**SM 34:2;O3**

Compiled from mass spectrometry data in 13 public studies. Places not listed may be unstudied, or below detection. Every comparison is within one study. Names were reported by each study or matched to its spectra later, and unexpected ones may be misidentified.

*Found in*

  liver (Mus musculus) | 2 studies
  A375 cells (Homo sapiens) | 1 study
  aortic valve (Homo sapiens) | 1 study
  MIA PaCa-2 cells (Homo sapiens) | 1 study
  blood (Homo sapiens) | 1 study
  ear skin (Mus musculus) | 1 study
  kidney (Mus musculus) | 1 study
  heart (Mus musculus) | 1 study
  blood plasma (Mus musculus) | 1 study
  lung (Mus musculus) | 1 study
  CD8+ T cells (Mus musculus) | 1 study
  bone marrow-derived macrophages (Mus musculus) | 1 study
  brain (Mus musculus) | 1 study
  cultured cells (Mycoplasma mycoides) | 1 study
  blood plasma (Rattus norvegicus) | 1 study

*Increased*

  fibrotic vs mildly diseased section [tricuspid aortic valve tissue from female patients with fibro-calcific aortic valve disease]: 4.2-fold (n=6)
  calcific vs mildly diseased section [tricuspid aortic valve tissue from female patients with fibro-calcific aortic valve disease]: 6.7-fold (n=6)
  calcific vs mildly diseased section [tricuspid aortic valve tissue from male patients with fibro-calcific aortic valve disease]: 2.8-fold (n=8)
  calcific vs mildly diseased section [bicuspid aortic valve tissue from female patients with fibro-calcific aortic valve disease]: 5-fold (n=4)
  calcific vs mildly diseased section [bicuspid aortic valve tissue from male patients with fibro-calcific aortic valve disease]: 2.4-fold (n=4)

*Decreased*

  high-fat diet vs low-fat control diet, after meal [blood plasma of rats fed a high-fat diet vs blood plasma of rats fed a low-fat control diet]: 1.6-fold (n=10)